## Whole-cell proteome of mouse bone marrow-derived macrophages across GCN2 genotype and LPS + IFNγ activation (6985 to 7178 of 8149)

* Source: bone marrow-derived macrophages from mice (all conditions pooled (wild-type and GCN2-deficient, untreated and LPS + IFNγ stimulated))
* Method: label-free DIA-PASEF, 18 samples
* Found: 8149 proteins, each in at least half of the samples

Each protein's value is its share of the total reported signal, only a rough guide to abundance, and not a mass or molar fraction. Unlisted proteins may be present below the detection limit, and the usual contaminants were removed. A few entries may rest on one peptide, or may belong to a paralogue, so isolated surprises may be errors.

| gene | protein id | description | amount (ppm) |
| --- | --- | --- | --- |
| Cks2 | P56390 | Cyclin-dependent kinases regulatory subunit 2 | 4.9 |
| Arl4c | P61208 | ADP-ribosylation factor-like protein 4C | 4.9 |
| Rad9a | Q9Z0F6 | Cell cycle checkpoint control protein RAD9A | 4.9 |
| Abhd6 | Q8R2Y0 | Monoacylglycerol lipase ABHD6 | 4.9 |
| P2ry10b | Q8BY68 | Purinergic receptor P2Y, G-protein-coupled 10B | 4.9 |
| Slc26a11 | Q80ZD3 | Sodium-independent sulfate anion transporter | 4.9 |
| Mxi1 | P50540 | Max-interacting protein 1 | 4.9 |
| Steap4 | Q923B6 | Metalloreductase STEAP4 | 4.9 |
| Fbxo45 | Q8K3B1 | F-box/SPRY domain-containing protein 1 | 4.9 |
| Serac1 | Q3U213 | Protein SERAC1 | 4.9 |
| Pdcd2l | Q8C5N5 | Programmed cell death protein 2-like | 4.9 |
| Scrn2 | Q8VCA8 | Secernin-2 | 4.9 |
| Wdr47 | Q8CGF6 | WD repeat-containing protein 47 | 4.9 |
| Rbm45 | Q8BHN5 | RNA-binding protein 45 | 4.9 |
| Wdr59 | Q8C0M0 | GATOR2 complex protein WDR59 | 4.9 |
| Rnf11 | Q9QYK7 | RING finger protein 11 | 4.9 |
| Rcbtb2 | Q99LJ7 | RCC1 and BTB domain-containing protein 2 | 4.9 |
| Nxt1 | Q9QZV9 | NTF2-related export protein 1 | 4.9 |
| Cdk2ap1 | O35207 | Cyclin-dependent kinase 2-associated protein 1 | 4.9 |
| U2af1l4 | Q8BGJ9 | Splicing factor U2AF 26 kDa subunit | 4.9 |
| Ptar1 | A0A494B9V8 | Protein prenyltransferase alpha subunit repeat-containing 1 | 4.9 |
| Jmjd8 | Q3TA59 | JmjC domain-containing protein 8 | 4.9 |
| Angptl2 | Q9R045 | Angiopoietin-related protein 2 | 4.9 |
| Znf277 | E9Q6D6 | Zinc finger protein 277 | 4.9 |
| Ddx19b | Q8R3C7 | RNA helicase | 4.8 |
| Lin54 | Q571G4 | Protein lin-54 homolog | 4.8 |
| Ccrl2 | O35457 | C-C chemokine receptor-like 2 | 4.8 |
| Anapc10 | Q8K2H6 | Anaphase-promoting complex subunit 10 | 4.8 |
| Mbtps2 | Q8CHX6 | Membrane-bound transcription factor site-2 protease | 4.8 |
| Tet2 | Q4JK59 | Methylcytosine dioxygenase TET2 | 4.8 |
| Mga | A2AWL7 | MAX gene-associated protein | 4.8 |
| Sorl1 | O88307 | Sortilin-related receptor | 4.8 |
| Pkib | Q04758 | cAMP-dependent protein kinase inhibitor beta | 4.8 |
| Itgb1bp1 | O35671 | Integrin beta-1-binding protein 1 | 4.8 |
| Hlx | Q61670 | H2.0-like homeobox protein | 4.8 |
| Urb2 | E9Q7L1 | URB2 ribosome biogenesis 2 homolog (S. cerevisiae) | 4.8 |
| Gnl3l | Q6PGG6 | Guanine nucleotide-binding protein-like 3-like protein | 4.8 |
| Lratd2 | D3YXJ5 | LRAT domain-containing 1 | 4.8 |
| Uri1 | Q3TLD5 | Unconventional prefoldin RPB5 interactor | 4.8 |
| Crcp | O35427 | DNA-directed RNA polymerase III subunit RPC9 | 4.8 |
| Mllt11 | P97783 | Protein AF1q | 4.8 |
| Iqcb1 | Q8BP00 | IQ calmodulin-binding motif-containing protein 1 | 4.8 |
| Lin9 | Q8C735 | Protein lin-9 homolog | 4.8 |
| Gm27029 | A2A4P4 | Predicted gene, 27029 | 4.8 |
| Zdhhc14 | Q8BQQ1 | Palmitoyltransferase ZDHHC14 | 4.8 |
| Ociad2 | Q9D8W7 | OCIA domain-containing protein 2 | 4.8 |
| Lztr1 | Q9CQ33 | Leucine-zipper-like transcriptional regulator 1 | 4.8 |
| Lpcat4 | Q6NVG1 | Lysophospholipid acyltransferase LPCAT4 | 4.8 |
| Strbp | Q91WM1 | Spermatid perinuclear RNA-binding protein | 4.8 |
| Irs2 | P81122 | Insulin receptor substrate 2 | 4.8 |
| Spsb2 | O88838 | SPRY domain-containing SOCS box protein 2 | 4.8 |
| Plpp6 | Q9D4F2 | Polyisoprenoid diphosphate/phosphate phosphohydrolase PLPP6 | 4.8 |
| Slc7a6os | Q7TPE5 | Probable RNA polymerase II nuclear localization protein SLC7A6OS | 4.7 |
| 2700097O09Rik | Q6PGK3 | RIKEN cDNA 2700097O09 gene | 4.7 |
| Mgme1 | Q9CXC3 | Mitochondrial genome maintenance exonuclease 1 | 4.7 |
| Il17ra | Q60943 | Interleukin-17 receptor A | 4.7 |
| Ciao2b | Q9D187 | Cytosolic iron-sulfur assembly component 2B | 4.7 |
| Q922M7 | Q922M7 | Ashwin | 4.7 |
| Melk | Q61846 | Maternal embryonic leucine zipper kinase | 4.7 |
| Nr1h2 | Q60644 | Oxysterols receptor LXR-beta | 4.7 |
| Usp34 | Q6ZQ93 | Ubiquitin carboxyl-terminal hydrolase 34 | 4.7 |
| Zcchc17 | Q9ESX4 | Zinc finger CCHC domain-containing protein 17 | 4.7 |
| Setdb2 | Q8C267 | Histone-lysine N-methyltransferase SETDB2 | 4.7 |
| Gpc1 | Q9QZF2 | Glypican-1 | 4.7 |
| Phc3 | Q8CHP6 | Polyhomeotic-like protein 3 | 4.7 |
| Tysnd1 | Q9DBA6 | Peroxisomal leader peptide-processing protease | 4.7 |
| Slc7a1 | Q09143 | High affinity cationic amino acid transporter 1 | 4.7 |
| Plxna2 | P70207 | Plexin-A2 | 4.7 |
| Slc39a6 | Q8C145 | Zinc transporter ZIP6 | 4.7 |
| Mospd1 | Q8VEL0 | Motile sperm domain-containing protein 1 | 4.7 |
| Entpd7 | Q3TCT4 | Ectonucleoside triphosphate diphosphohydrolase 7 | 4.7 |
| Gtf2h5 | Q8K2X8 | General transcription factor IIH subunit 5 | 4.7 |
| Rspry1 | Q8BVR6 | RING finger and SPRY domain-containing protein 1 | 4.7 |
| Phka1 | P18826 | Phosphorylase b kinase regulatory subunit alpha, skeletal muscle isoform | 4.7 |
| Dpt | Q9QZZ6 | Dermatopontin | 4.7 |
| Efr3b | Q6ZQ18 | Protein EFR3 homolog B | 4.7 |
| Kif22 | Q3V300 | Kinesin-like protein KIF22 | 4.7 |
| Taf5l | Q91WQ5 | TAF5-like RNA polymerase II p300/CBP-associated factor-associated factor 65 kDa subunit 5L | 4.7 |
| Ly75 | Q60767 | Lymphocyte antigen 75 | 4.7 |
| Stard4 | Q80SX0 | StAR-related lipid transfer protein 4 | 4.7 |
| Ubn2 | Q80WC1 | Ubinuclein-2 | 4.7 |
| Upf3a | Q3ULJ3 | UPF3 regulator of nonsense transcripts homolog A (Yeast) | 4.7 |
| Herpud2 | Q9JJC9 | Homocysteine-responsive endoplasmic reticulum-resident ubiquitin-like domain member 2 protein | 4.7 |
| Haus1 | Q8BHX1 | HAUS augmin-like complex subunit 1 | 4.7 |
| Rab28 | Q99KL7 | Ras-related protein Rab-28 | 4.7 |
| Dnajb5 | O89114 | DnaJ homolog subfamily B member 5 | 4.7 |
| Pot1b | H7BX60 | Protection of telomeres protein 1 | 4.7 |
| Tspan31 | Q9CQ88 | Tetraspanin-31 | 4.7 |
| Mrfap1 | Q9CQL7 | MORF4 family-associated protein 1 | 4.6 |
| Appbp2 | Q9DAX9 | Amyloid protein-binding protein 2 | 4.6 |
| Ticam1 | Q80UF7 | TIR domain-containing adapter molecule 1 | 4.6 |
| Tmem237 | Q3V0J1 | Transmembrane protein 237 | 4.6 |
| Zmym3 | Q9JLM4 | Zinc finger MYM-type protein 3 | 4.6 |
| Tst | P52196 | Thiosulfate sulfurtransferase | 4.6 |
| Maco1 | Q7TQE6 | Macoilin | 4.6 |
| Cxcl2 | P10889 | C-X-C motif chemokine 2 | 4.6 |
| Zmynd11 | Q8R5C8 | Zinc finger MYND domain-containing protein 11 | 4.6 |
| Tbc1d12 | Q6A039 | TBC1 domain family member 12 | 4.6 |
| Wdr20 | Q3UWE6 | WD repeat-containing protein 20 | 4.6 |
| Mcoln3 | Q8R4F0 | Mucolipin-3 | 4.6 |
| Gemin8 | Q8BHE1 | Gem-associated protein 8 | 4.6 |
| Tesk1 | O70146 | Dual specificity testis-specific protein kinase 1 | 4.6 |
| Pam | P97467 | Peptidyl-glycine alpha-amidating monooxygenase | 4.6 |
| Zfp809 | G3X9G7 | Zinc finger protein 809 | 4.6 |
| Kmt5c | Q6Q783 | Histone-lysine N-methyltransferase KMT5C | 4.6 |
| Pagr1a | Q99L02 | PAXIP1-associated glutamate-rich protein 1A | 4.6 |
| Prmt7 | Q922X9 | Protein arginine N-methyltransferase 7 | 4.6 |
| Usp43 | Q8BUM9 | Ubiquitin carboxyl-terminal hydrolase 43 | 4.6 |
| Kif23 | E9Q5G3 | Kinesin-like protein KIF23 | 4.6 |
| Fam111a | Q9D2L9 | Serine protease FAM111A | 4.6 |
| Znf654 | Q9DAU9 | Zinc finger protein 654 | 4.5 |
| Pabir1 | Q9DB52 | P2R1A-PPP2R2A-interacting phosphatase regulator 1 | 4.5 |
| Nsun6 | Q7TS68 | tRNA (cytosine(72)-C(5))-methyltransferase NSUN6 | 4.5 |
| Parp2 | O88554 | Poly [ADP-ribose] polymerase 2 | 4.5 |
| Golga1 | Q9CW79 | Golgin subfamily A member 1 | 4.5 |
| Depdc5 | P61460 | GATOR1 complex protein DEPDC5 | 4.5 |
| Spatc1l | Q9D9W0 | Speriolin-like protein | 4.5 |
| Fgd6 | Q69ZL1 | FYVE, RhoGEF and PH domain-containing protein 6 | 4.5 |
| Igf1 | P05017 | Insulin-like growth factor 1 | 4.5 |
| Il6 | P08505 | Interleukin-6 | 4.5 |
| Ndor1 | A2AI05 | NADPH-dependent diflavin oxidoreductase 1 | 4.5 |
| Rnf26 | Q8BUH7 | E3 ubiquitin-protein ligase RNF26 | 4.5 |
| Q80X32 | Q80X32 | UPF0461 protein C5orf24 homolog | 4.5 |
| Tmem179b | Q9CY24 | Transmembrane protein 179B | 4.5 |
| Csf1 | P07141 | Macrophage colony-stimulating factor 1 | 4.5 |
| Grap | Q9CX99 | GRB2-related adapter protein | 4.5 |
| Hide1 | Q75VT8 | Protein HIDE1 | 4.5 |
| G6pc3 | Q6NSQ9 | Glucose-6-phosphatase 3 | 4.5 |
| Q8K207 | Q8K207 | Uncharacterized protein C1orf21 homolog | 4.5 |
| Rrp7a | Q9D1C9 | Ribosomal RNA-processing protein 7 homolog A | 4.5 |
| Gpatch1 | Q9DBM1 | G patch domain-containing protein 1 | 4.5 |
| Cilp2 | D3Z7H8 | Cartilage intermediate layer protein 2 | 4.5 |
| Egfr | Q01279 | Epidermal growth factor receptor | 4.5 |
| Zcchc10 | Q9CX48 | Zinc finger CCHC domain-containing protein 10 | 4.5 |
| Osbpl7 | A2A716 | Oxysterol-binding protein | 4.5 |
| Xpo6 | Q924Z6 | Exportin-6 | 4.5 |
| Map3k1 | F8VQ72 | Mitogen-activated protein kinase kinase kinase 1 | 4.5 |
| Mrps11 | Q9DCA2 | Small ribosomal subunit protein uS11m | 4.5 |
| Ltbp4 | Q8K4G1 | Latent-transforming growth factor beta-binding protein 4 | 4.5 |
| Tmem186 | Q9CR76 | Transmembrane protein 186 | 4.5 |
| B3galnt1 | Q920V1 | UDP-GalNAc:beta-1,3-N-acetylgalactosaminyltransferase 1 | 4.4 |
| Plcg1 | Q62077 | 1-phosphatidylinositol 4,5-bisphosphate phosphodiesterase gamma-1 | 4.4 |
| Igf2bp3 | Q9CPN8 | Insulin-like growth factor 2 mRNA-binding protein 3 | 4.4 |
| Mlf2 | Q99KX1 | Myeloid leukemia factor 2 | 4.4 |
| Il6ra | P22272 | Interleukin-6 receptor subunit alpha | 4.4 |
| Nfat5 | Q9WV30 | Nuclear factor of activated T-cells 5 | 4.4 |
| Med6 | Q921D4 | Mediator of RNA polymerase II transcription subunit 6 | 4.4 |
| Tti1 | Q91V83 | TELO2-interacting protein 1 homolog | 4.4 |
| Lsm10 | Q8QZX5 | U7 snRNA-associated Sm-like protein LSm10 | 4.4 |
| Dvl3 | Q61062 | Segment polarity protein dishevelled homolog DVL-3 | 4.4 |
| Tmem268 | Q8R239 | Transmembrane protein 268 | 4.4 |
| Birc2 | Q62210 | Baculoviral IAP repeat-containing protein 2 | 4.4 |
| Mpv17l2 | Q8VIK2 | Mpv17-like protein 2 | 4.4 |
| Alkbh7 | Q9D6Z0 | Alpha-ketoglutarate-dependent dioxygenase alkB homolog 7, mitochondrial | 4.4 |
| Bap1 | Q99PU7 | Ubiquitin carboxyl-terminal hydrolase BAP1 | 4.4 |
| Gas6 | Q61592 | Growth arrest-specific protein 6 | 4.4 |
| Grpel2 | O88396 | GrpE protein homolog 2, mitochondrial | 4.4 |
| Atf2 | P16951 | Cyclic AMP-dependent transcription factor ATF-2 | 4.4 |
| Cul7 | Q8VE73 | Cullin-7 | 4.4 |
| Mrc2 | Q64449 | C-type mannose receptor 2 | 4.4 |
| Ptrh1 | Q8BW00 | Probable peptidyl-tRNA hydrolase | 4.4 |
| Wwc2 | Q6NXJ0 | Protein WWC2 | 4.4 |
| Phf11a | Q8BVM9 | PHD finger protein 11A | 4.4 |
| Mzt2 | Q9CQ25 | Mitotic-spindle organizing protein 2 | 4.4 |
| Tg | O08710 | Thyroglobulin | 4.4 |
| Atl1 | Q8BH66 | Atlastin-1 | 4.4 |
| Ndst1 | Q3UHN9 | Bifunctional heparan sulfate N-deacetylase/N-sulfotransferase 1 | 4.4 |
| Med8 | Q9D7W5 | Mediator of RNA polymerase II transcription subunit 8 | 4.4 |
| Neil2 | Q6R2P8 | Endonuclease 8-like 2 | 4.4 |
| Usp30 | Q3UN04 | Ubiquitin carboxyl-terminal hydrolase 30 | 4.3 |
| Tasl | Q9D3J9 | TLR adapter interacting with SLC15A4 on the lysosome | 4.3 |
| Ceacam1 | P31809 | Cell adhesion molecule CEACAM1 | 4.3 |
| Rpf1 | Q7TND5 | Ribosome production factor 1 | 4.3 |
| Capn15 | A0A1D5RLS3 | Calpain-15 | 4.3 |
| Mat1a | Q91X83 | S-adenosylmethionine synthase isoform type-1 | 4.3 |
| Ciz1 | A2AN61 | CDKN1A-interacting zinc finger protein 1 | 4.3 |
| Hmgn3 | Q9DCB1 | High mobility group nucleosome-binding domain-containing protein 3 | 4.3 |
| Zfp512b | B7ZCR6 | Zinc finger protein 512B | 4.3 |
| Cdt1 | Q8R4E9 | DNA replication factor Cdt1 | 4.3 |
| Ifng | P01580 | Interferon gamma | 4.3 |
| Thap12 | Q9CUX1 | 52 kDa repressor of the inhibitor of the protein kinase | 4.3 |
| 2410002F23Rik | Q3TE80 | RIKEN cDNA 2410002F23 gene | 4.3 |
| Bpgm | P15327 | Bisphosphoglycerate mutase | 4.3 |
| Esrra | O08580 | Steroid hormone receptor ERR1 | 4.3 |
| Tgfbr1 | Q64729 | TGF-beta receptor type-1 | 4.3 |
| Cd300lb | Q3U497 | CMRF35-like molecule 7 | 4.3 |
| Nmnat1 | Q9EPA7 | Nicotinamide/nicotinic acid mononucleotide adenylyltransferase 1 | 4.3 |
| Kdm1b | Q8CIG3 | Lysine-specific histone demethylase 1B | 4.3 |
| Fbxo28 | Q8BIG4 | F-box only protein 28 | 4.3 |
| Dnajc12 | Q9R022 | DnaJ homolog subfamily C member 12 | 4.3 |
| Zer1 | Q80ZJ6 | Protein zer-1 homolog | 4.3 |
| Tmem219 | Q9D123 | Insulin-like growth factor-binding protein 3 receptor | 4.3 |
| Tnrc6a | Q3UHK8 | Trinucleotide repeat-containing gene 6A protein | 4.3 |
| Prmt9 | Q3U3W5 | Protein arginine N-methyltransferase 9 | 4.3 |